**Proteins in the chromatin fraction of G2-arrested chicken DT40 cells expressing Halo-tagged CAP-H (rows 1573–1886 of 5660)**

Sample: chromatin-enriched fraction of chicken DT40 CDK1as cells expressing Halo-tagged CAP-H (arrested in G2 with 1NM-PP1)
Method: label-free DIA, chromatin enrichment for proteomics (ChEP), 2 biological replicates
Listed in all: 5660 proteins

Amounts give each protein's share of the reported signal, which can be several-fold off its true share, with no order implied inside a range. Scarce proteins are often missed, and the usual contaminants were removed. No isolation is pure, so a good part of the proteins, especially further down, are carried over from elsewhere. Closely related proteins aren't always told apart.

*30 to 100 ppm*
Gene name	Protein id	Protein
A0A8V0X3V8	A0A8V0X3V8	Catenin delta 2
A0A8V0X772	A0A8V0X772	General transcription factor IIH subunit 4
A0A8V0XYS0	A0A8V0XYS0	Reverse transcriptase domain-containing protein
A0A8V0Z3F8	A0A8V0Z3F8	Jupiter microtubule associated homolog 2
AAMP	A0A8V0Z8Z5	Angio associated migratory cell protein
AAR2	F1P5Y2	Protein AAR2 homolog
ACO2	Q5ZMW1	Aconitate hydratase, mitochondrial
ACSBG2	A0A8V1AJB1	Long-chain-fatty-acid--CoA ligase ACSBG2
ACTR2	P53488	Actin-related protein 2
ACTR6	Q9DEE9	Actin-related protein 6
ACYP2	P07031	Acylphosphatase-2
AGL	A0A8V0ZQ64	Glycogen debranching enzyme
AKAP8L	A0A8V0XAX3	A-kinase anchoring protein 8 like
AKAP9	A0A8V0XKR6	A-kinase anchoring protein 9
ANAPC7	A0A8V1A932	Anaphase promoting complex subunit 7
ANKRD44	Q5F478	Serine/threonine-protein phosphatase 6 regulatory ankyrin repeat subunit B
AP1B1	A0A8V0X519	AP complex subunit beta
AP2B1	A0A8V1ALB1	AP complex subunit beta
APBA3	A0A8V1AJA8	Amyloid beta precursor protein binding family A member 3
ARFGAP2	A0A1D5PQF9	ADP-ribosylation factor GTPase-activating protein 2
ARPC3	A0A8V1A3U0	Actin-related protein 2/3 complex subunit 3
ARPC4	A0A8V0ZKS2	Actin related protein 2/3 complex subunit 4
ARPP19	Q5ZLY8	cAMP-regulated phosphoprotein 19
ATAD5	A0A8V1ADY7	ATPase family, AAA domain containing 5
ATXN10	A0A1D5PLC3	Ataxin-10
BABAM1	A0A8V1AH74	BRISC and BRCA1 A complex member 1
BCCIP	E1BUA8	Protein BCCIP homolog
BCL9L	A0A8V1A080	BCL9 like
BRD3	E1C8U8	Bromodomain containing 3
C12orf10	A0A8V0ZZL9	MYG1 exonuclease
C18orf21	A0A8V0XY34	Chromosome 18 open reading frame 21
C1orf112	A0A8V0YNH9	Chromosome 1 open reading frame 112
C1QBP	A0A8V1AMS0	Complement component 1 Q subcomponent-binding protein, mitochondrial
CACTIN	A0A8V1A7E7	Splicing factor Cactin
CALR	A0A8V0X980	Calreticulin
CAPZB	P14315	F-actin-capping protein subunit beta isoforms 1 and 2
CASP3	O93417	Caspase-3
CBX1	A0A8V0ZR83	Chromobox 1
CBX8	A0A8V1AIW2	Chromobox 8
CCDC94	A0A8V1A278	Splicing factor YJU2
CCNK	A0A8V0Z286	Cyclin K
CDC7	A0A8V0ZU32	non-specific serine/threonine protein kinase
CDCA7L	A0A8V0XB89	Cell division cycle associated 7 like
CDK5RAP3	A0A8V0ZNV5	CDK5 regulatory subunit associated protein 3
CENPA	Q6XXM1	Histone H3-like centromeric protein A
CHD7	Q06A37	Chromodomain-helicase-DNA-binding protein 7
CHFR	A0A8V0ZHV2	E3 ubiquitin-protein ligase CHFR
CHTF18	A0A8V0Z6W8	Chromosome transmission fidelity factor 18
CIAO1	A0A8V0ZD81	Probable cytosolic iron-sulfur protein assembly protein CIAO1
CLASP1	A0A8V0ZK56	Cytoplasmic linker associated protein 1
CLK1	A0A8V1A7H8	dual-specificity kinase
CLK2	Q5ZJ82	dual-specificity kinase
CLSPN	A0A8V0YSE4	Claspin
CLTA	A0A3Q2U5N2	Clathrin light chain
CNN2	A0A8V1ABH4	Calponin
COG4	A0A8V0ZRZ1	Conserved oligomeric Golgi complex subunit 4
COPS2	E1C3U6	COP9 signalosome complex subunit 2
COPS4	A0A8V0XKL6	COP9 signalosome complex subunit 4
CPSF7	A0A8V0Z5S4	Cleavage and polyadenylation specific factor 7
CRYZ	A0A8V0ZZ17	Crystallin zeta
CTDP1	A0A8V0Y1D0	RNA polymerase II subunit A C-terminal domain phosphatase
CUL4B	A0A8V0YLW8	Cullin 4B
CWC27	A0A8V0YLD5	Spliceosome-associated protein CWC27 homolog
DCTN1	A0A8V0XP42	Dynactin subunit 1
DCUN1D5	E1C9E9	Defective in cullin neddylation 1 domain containing 5
DDX20	F1P5C0	DEAD-box helicase 20
DNM3	A0A8V0YTL7	dynamin GTPase
DOCK8	A0A8V0Y442	Dedicator of cytokinesis 8
DYNLL2	A0A8V1AGI0	Dynein light chain LC8-type 2
E4F1	A0A8V0ZC00	E4F transcription factor 1
EBF1	F1N9Q3	EBF transcription factor 1
EIF2A	Q5ZKC1	Eukaryotic translation initiation factor 2A
EIF3F	A0A8V0ZBR5	Eukaryotic translation initiation factor 3 subunit F
EMC3	E1BQV4	ER membrane protein complex subunit 3
EP300	A0A8V0YJ98	histone acetyltransferase
ESYT2	A0A8V1A5Y4	Extended synaptotagmin 2
ETV3	A0A8V1AAC3	ETS variant transcription factor 3
EXOSC7	A0A8V0Z0X7	Ribosomal RNA-processing protein 42
FAF1	A0A1D5NY89	Fas associated factor 1
FIGNL1	A0A8V0X8J6	Fidgetin-like protein 1
FMO4	A0A8V0YP40	Proline rich coiled-coil 2C
FOXK1	A0A8V0ZAU7	Forkhead box K1
FRK	A0A8V0YW12	Tyrosine-protein kinase
GABPA	Q5ZJ46	GA binding protein transcription factor alpha subunit
GAS41	Q8UVS4	YEATS domain-containing protein 4
GLO1	A0A1L1RZK1	Lactoylglutathione lyase
GMIP	A0A3Q2U6L6	GEM interacting protein
GNAI2	P50147	Guanine nucleotide-binding protein G(i) subunit alpha-2
GNE	A0A8V0YL47	Glucosamine (UDP-N-acetyl)-2-epimerase/N-acetylmannosamine kinase
GOLGA5	A0A8V0YTZ0	Golgin subfamily A member 5
GSTO2	A0A8V0ZJE0	Glutathione S-transferase omega
GTF2E2	Q5ZIE1	Transcription initiation factor IIE subunit beta
HADHA	A0A8V0YB61	enoyl-CoA hydratase
HARS1	A0A8V0YJZ5	histidine--tRNA ligase
HECTD1	A0A8V0XV28	E3 ubiquitin-protein ligase
HERC2	A0A8V0XEM6	HECT-type E3 ubiquitin transferase
HMG14	P12274	Non-histone chromosomal protein HMG-14B
HMG20A	Q5ZKF4	High mobility group protein 20A
HMGCR	A0A8V0Y352	3-hydroxy-3-methylglutaryl coenzyme A reductase
HMGXB4	A0A8V0YTE7	HMG-box containing 4
HSPA2	A0A8V0Z8E9	Heat shock 70kDa protein 2
IL31RA	A0A1D5PX54	Interleukin 31 receptor A
IMMT	A0A8V0Z4N2	MICOS complex subunit MIC60
IMPA1	A0A8V0XJA5	Inositol-1-monophosphatase
ING5	Q5ZJ84	Inhibitor of growth protein
INTS14	Q5ZK21	Integrator complex subunit 14
JADE3	A0A8V0XGU2	Jade family PHD finger 3
KATNB1	Q5ZIU8	Katanin p80 WD40 repeat-containing subunit B1
KDM2B	A0A8V1A6W0	[histone H3]-dimethyl-L-lysine(36) demethylase
KIF20B	A0A8V0Z6D7	Kinesin family member 20B
KIF5B	E1C3A1	Kinesin-like protein
KMT2D	A0A8V0ZTY1	[histone H3]-lysine(4) N-methyltransferase
KPNA4	A0A8V0X4C0	Importin subunit alpha
KRT3	A0A8V0ZW05	IF rod domain-containing protein
L3MBTL2	A0A8V0YAU5	Lethal(3)malignant brain tumor-like protein 2
L3MBTL4	A0A8V0YNJ3	SAM domain-containing protein
LARP4	A0A8V0ZQM9	La ribonucleoprotein domain family member 4
LAS1L	A0A8V0YSK4	LAS1 like ribosome biogenesis factor
LMAN1L	Q5F3E6	Lectin, mannose binding 1 like
LOC101748706	A0A8V0XX13	DNA helicase
LOC101749378	A0A8V1AGK1	Rho GTPase activating protein 30
LOC101750560	A0A8V0Y2F4	non-specific serine/threonine protein kinase
LOC107048990	A0A8V0YZL2	Zinc finger protein 217
LOC107050177	A0A8V0X1U5	DR1 associated protein 1
LOC107050492	A0A8V1AI83	glutathione transferase
LOC107050721	A0A8V0X6P8	Chromodomain helicase DNA binding protein 3
LOC107050768	A0A8V0X702	Histone-lysine N-methyltransferase SETD1A
LOC107051250	A0A8V0Y245	Striatin 4
LOC121108714	A0A8V0WZH1	Gcp-like domain-containing protein
LOC422308	A0A8V0YGK5	Exocyst complex component Sec3 PIP2-binding N-terminal domain-containing protein
LOC427010	A0A8V0YFX9	Zinc finger RNA-binding protein
LONP1	A0A1D5NYJ2	Lon protease homolog, mitochondrial
LSM8	A0A8V0XBA1	U6 snRNA-associated Sm-like protein LSm8
LSS	A0A8V0YMK4	Terpene cyclase/mutase family member
MAP2K2	A0A8V1AAM3	Dual specificity mitogen-activated protein kinase kinase 2
MAPK14	A0A1D5PIQ5	mitogen-activated protein kinase
MAPT	A0A8V1A2K7	Microtubule-associated protein
MBIP	A0A8V0XDJ2	MAP3K12 binding inhibitory protein 1
MCF2	A0A8V0Z8I5	MCF.2 cell line derived transforming sequence
MCM3AP	A0A8V0YEE2	Minichromosome maintenance complex component 3 associated protein
MDH2	E1BVT3	Malate dehydrogenase
MED14	A0A8V0XAD1	Mediator of RNA polymerase II transcription subunit 14
MED26	A0A8V1AK99	Mediator of RNA polymerase II transcription subunit 26
MED27	A0A8V1AGC1	Mediator complex subunit 27
MED4	A0A1D5P8W2	Mediator of RNA polymerase II transcription subunit 4
METTL3	A0A8V0XKP3	mRNA m(6)A methyltransferase
MGEA5	F1NU68	Meningioma expressed antigen 5 (hyaluronidase)
MIA3	A0A8V0YZN6	MIA family member 3, ER export factor
MIS18BP1	A0A8V0Z4U5	MIS18 binding protein 1
MMS19	A0A8V0ZLK5	MMS19 nucleotide excision repair protein
MOB3A	A0A1D5PZY9	MOB kinase activator 3A
MOCS1	A0A8V0ZBP9	Molybdenum cofactor synthesis 1
MORC4	A0A8V0YQ55	MORC family CW-type zinc finger 4
MPP1	Q5ZJ00	55 kDa erythrocyte membrane protein
MSANTD2	Q5ZHX5	Myb/SANT-like DNA-binding domain-containing protein 2
MSH3	A0A8V0XSB3	DNA mismatch repair protein
MTDH	A0A8V0YA02	Metadherin
MTHFD1L	A0A8V0XSP4	formate--tetrahydrofolate ligase
MYC	P01109	Myc proto-oncogene protein
NAA15	F1NVR6	N-alpha-acetyltransferase 15, NatA auxiliary subunit
NCAPG2	A0A8V0ZVW2	Non-SMC condensin II complex subunit G2
NCAPH2	A0A8V0XLC3	Condensin-2 complex subunit H2
NCBP3	Q5ZM19	Nuclear cap-binding protein subunit 3
NECAP2	A0A8V0ZDW5	NECAP endocytosis associated 2
NEDD8	A0A8V0XL51	Ubiquitin-like protein NEDD8
NEPRO	A0A8V0XFA9	Nucleolus and neural progenitor protein
NFIC	P17926	Nuclear factor 1 C-type
NGLY1	Q5ZJM3	Peptide-N(4)-(N-acetyl-beta-glucosaminyl)asparagine amidase
NPEPPS	A0A8V0ZZ05	Aminopeptidase
NSD1	A0A8V0Y2K5	Nuclear receptor binding SET domain protein 1
NSF	A0A8V1ACD8	Vesicle-fusing ATPase
NSFL1C	Q5ZK10	NSFL1 cofactor p47
NSMAF	A0A8V0XC36	Neutral sphingomyelinase activation associated factor
NT5C2	Q5ZIZ4	Cytosolic purine 5'-nucleotidase
NUP42	Q5ZI22	Nucleoporin NUP42
NUP58	Q5ZKL1	Nucleoporin 58
NUP62	A0A8V0YP00	Nucleoporin 62
OARD1	A0A8V1ACI6	O-acyl-ADP-ribose deacylase 1
ORC5	A0A8V0Y3N9	Origin recognition complex subunit 5
P32882	P32882	Tubulin beta-2 chain
PAK2	E1BS97	non-specific serine/threonine protein kinase
PCYT1A	A0A8V0YIW5	choline-phosphate cytidylyltransferase
PDAP1	A0A8V0ZQB9	PDGFA associated protein 1
PDCD5	A0A8V1A468	Programmed cell death 5
PDCD6	F1NHD8	Programmed cell death 6
PELO	H9L2N7	Protein pelota homolog
PGP	F1NAX3	Glycerol-3-phosphate phosphatase
PGPEP1	A0A8V1A8F9	Pyroglutamyl-peptidase I
PHB1	P84173	Prohibitin 1
PHC2	A0A8V0YVZ7	Polyhomeotic homolog 2
PHF20L1	A0A8V0Y6J4	PHD finger protein 20-like protein 1
PHPT1L	A0A3Q3AHU9	14 kDa phosphohistidine phosphatase
PIN4	F1NCD7	Peptidyl-prolyl cis-trans isomerase
PINX1	A0A8V0YA09	PIN2 (TERF1) interacting telomerase inhibitor 1
PKDREJ	A0A8V0ZU74	Polycystin family receptor for egg jelly
POLE2	Q5ZKQ6	DNA polymerase epsilon subunit 2
POLR3B	A0A8V0Y347	DNA-directed RNA polymerase subunit beta
POM121C	A0A8V1AKQ9	Uncharacterized protein
POP5	A0A8V0ZTA7	POP5 homolog, ribonuclease P/MRP subunit
POT1	P62597	Protection of telomeres protein 1
POU2AF1	A0A8V1A0L2	POU class 2 homeobox associating factor 1
PPCS	A0A3Q2UEL1	Phosphopantothenoylcysteine synthetase
PPP2R2D	Q5ZIY5	Serine/threonine-protein phosphatase 2A 55 kDa regulatory subunit B delta isoform
PPP4R2	Q5ZMU6	Serine/threonine-protein phosphatase 4 regulatory subunit 2
PRDX3	A0A8V0XEE4	Thioredoxin-dependent peroxide reductase, mitochondrial
PRKAR1A	Q5ZM91	cAMP-dependent protein kinase type I-alpha regulatory subunit
PRKAR2A	A0A8V0Z8R3	cAMP-dependent protein kinase type II-alpha regulatory subunit
PRKD3	E1C6T4	Serine/threonine-protein kinase
PRMT7	Q5ZIB9	Protein arginine N-methyltransferase 7
PSMA5	A0A8V1AFH4	Proteasome subunit alpha type-5
PSMB2	A0A8V0YQV8	Proteasome subunit beta
PTMS	A0A8V0ZME5	Uncharacterized protein
PWWP2A	A0A8V0Y576	PWWP domain containing 2A
QARS	A0A8V0ZF10	glutamine--tRNA ligase
R3HCC1	A0A8V0ZIZ7	R3H domain and coiled-coil containing 1
RAB11A	Q5ZJN2	Ras-related protein Rab-11A
RAB1B	A0A1D5PE33	Ras-related protein Rab-1A
RAB7A	E1C0F3	RAB7A, member RAS oncogene family
RABIF	A0A8V0ZZX9	RAB interacting factor
RAI1	A0A8V0Z8U7	Retinoic acid induced 1
RANBP1	A0A8V0Z8Z7	RAN binding protein 1
RASSF2	A0A1D5NWM8	Ras association domain family member 2
RAVER2	A0A8V1A1T1	Ribonucleoprotein, PTB binding 2
RBL1	A0A8V0ZZS3	RB transcriptional corepressor like 1
RBM24	Q5ZMA3	RNA-binding protein 24
RERE	A0A8V0Z1Z4	Arginine-glutamic acid dipeptide repeats
REXO2	A0A1L1RK74	RNA exonuclease 2
REXO5	A0A8V0Z4K9	RNA exonuclease 5
RLF	A0A8V0YP65	RLF zinc finger
RNF213	A0A8V1ALH0	Ring finger protein 213
RPS6KA3	A0A1D5NWT4	Ribosomal protein S6 kinase
RRM2	E1BXP4	Ribonucleoside-diphosphate reductase subunit M2
RSL24D1	A0A8V0ZM22	Probable ribosome biogenesis protein RLP24
RTEL1	A0A8V0ZVY2	Regulator of telomere elongation helicase 1
SACM1L	A0A8V0Z8V8	Phosphatidylinositol-3-phosphatase SAC1
SAR1A	A0A8V0ZRZ2	GTP-binding protein SAR1a
SCAF11	A0A8V0YU33	SR-related CTD associated factor 11
SCAF8	A0A8V0XSV1	SR-related CTD associated factor 8
SCFD2	A0A1D5NZ00	Sec1 family domain containing 2
SDHA	A0A8V0XRG9	Succinate dehydrogenase [ubiquinone] flavoprotein subunit, mitochondrial
SEC13	A0A8V0ZWR5	Protein SEC13 homolog
SEC16A	A0A8V1A7G0	Protein transport protein sec16
SEC22B	Q5ZJW4	Vesicle-trafficking protein SEC22b
SEC24C	A0A3Q2UGR5	SC24C protein
SENP1	A0A8V1A2A9	SUMO specific peptidase 1
SETD6	Q5ZK17	N-lysine methyltransferase SETD6
SHC1	A0A1D5NYP8	SHC-transforming protein 1
SHMT1	A0A8V0YWC0	Serine hydroxymethyltransferase
SLC25A3	A0A8V0Y9K6	Solute carrier family 25 member 3
SMARCAD1	A0A8V0XPD1	SWI/SNF-related matrix-associated actin-dependent regulator of chromatin subfamily A containing DEAD/H box 1
SMUG1	A0A8V0ZWB7	Single-strand-selective monofunctional uracil-DNA glycosylase 1
SNF8	E1BZH7	Vacuolar-sorting protein SNF8
SNRPC	E1C6F0	U1 small nuclear ribonucleoprotein C
SP1	A0A8V0ZX83	Sp1 transcription factor
SPTLC1	A0A8V0Y257	Serine palmitoyltransferase 1
STRAP	Q5ZL33	Serine-threonine kinase receptor-associated protein
SUN1	A0A8V0ZH50	Sad1 and UNC84 domain containing 1
SURF4	Q800K9	Surfeit locus protein 4
SYF2	A0A8V0YV61	Pre-mRNA-splicing factor SYF2
TADA1	A0A8V0YER6	Transcriptional adapter 1
TAF12	A0A8V0YTS2	Transcription initiation factor TFIID subunit 12
TAF4	E1BXA9	TATA-box binding protein associated factor 4
TBCA	P80585	Tubulin-specific chaperone A
TCEB1	Q5ZJT7	Elongin-C
TERF1	A0A8V0XEG3	Telomeric repeat-binding factor
TEX10	A0A8V0XXI4	Testis expressed 10
TEX30	A0A8V0XU72	Testis expressed 30
TFAM	A0A8V0XZX8	Transcription factor A, mitochondrial
TIA1	A0A8V0Z7W1	TIA1 cytotoxic granule associated RNA binding protein
TMCO7	A0A8V0XW65	Transport and golgi organization 6 homolog
TPD52L2	A0A8V0ZVB1	Tumor protein D52 like 2
TRAPPC3	Q5ZI57	Trafficking protein particle complex subunit 3
TRMT10A	A0A8V0XDS9	tRNA methyltransferase 10 homolog A
TRMT2A	A0A8V0ZM48	tRNA (uracil(54)-C(5))-methyltransferase
TRMT6	A0A8V0Z2L3	tRNA (adenine(58)-N(1))-methyltransferase non-catalytic subunit TRM6
TSSC4	A0A8V0ZR81	U5 small nuclear ribonucleoprotein TSSC4
TTK	A0A8V0XCY6	TTK protein kinase
TUSC1	A0A8V0XNN8	Tumor suppressor candidate 1
TWF2	A0A8V1ABZ0	Twinfilin actin binding protein 2
TXNL1	A0A8V0Y035	PITH domain-containing protein
UAP1L1	A0A8V1AFW1	UDP-N-acetylglucosamine pyrophosphorylase 1 like 1
UBE2L3	A0A8V0ZX13	E2 ubiquitin-conjugating enzyme
UBE2Q1	A0A1D5NVE2	Ubiquitin conjugating enzyme E2 Q1
UBR7	Q5ZMN4	Ubiquitin protein ligase E3 component n-recognin 7 (putative)
UBXN7	A0A8V1A041	UBX domain-containing protein 7
UCHL3	A0A8V0X8W4	Ubiquitin carboxyl-terminal hydrolase
UHRF2	A0A8V0YPN2	E3 ubiquitin-protein ligase UHRF
UNG	F1NJG2	Uracil-DNA glycosylase
UPRT	Q5ZIJ8	Uracil phosphoribosyltransferase homolog
USF1	A0A8V1A8X7	Upstream stimulatory factor 1
USP19	A0A8V0ZMH9	ubiquitinyl hydrolase 1
USP34	A0A3Q2TX44	ubiquitinyl hydrolase 1
USP37	A0A8V0ZPC4	Ubiquitin carboxyl-terminal hydrolase
VAV3	A0A8V0Y6W5	Vav 3 guanine nucleotide exchange factor
VTN	O12945	Vitronectin
WBP4	A0A8V0XCG8	WW domain binding protein 4
WDFY4	A0A8V0Z5Y1	WDFY family member 4
WDR37	E1C008	WD repeat-containing protein 37
WDR48	Q5F3K4	WD repeat-containing protein 48
WDR76	A0A8V0YP32	WD repeat-containing protein 76
XRN1	A0A8V0YLM3	5'-3' exoribonuclease 1
YBX1	Q06066	Y-box-binding protein 1
YEATS2	A0A8V0ZZB1	YEATS domain containing 2
ZBTB21	A0A8V0Y7J4	Zinc finger and BTB domain containing 21
ZBTB7A	O93567	Zinc finger and BTB domain-containing protein 7A
ZC3H7A	A0A8V0ZLR8	Zinc finger CCCH-type containing 7A
ZCCHC8	A0A8V1A321	Zinc finger CCHC domain-containing protein 8
ZGPAT	A0A8V1A871	Zinc finger CCCH-type with G patch domain-containing protein
ZMIZ1	A0A8V0ZB76	Zinc finger MIZ-type containing 1
ZMYND11	A0A8V1A5I4	Zinc finger MYND-type containing 11
ZNF292	A0A8V0XLS8	Zinc finger protein 292
ZNF451	A0A8V0X932	Zinc finger protein 451
ZNF644	A0A3Q2U571	Zinc finger protein 644
ZW10	A0A8V1A1R7	Zw10 kinetochore protein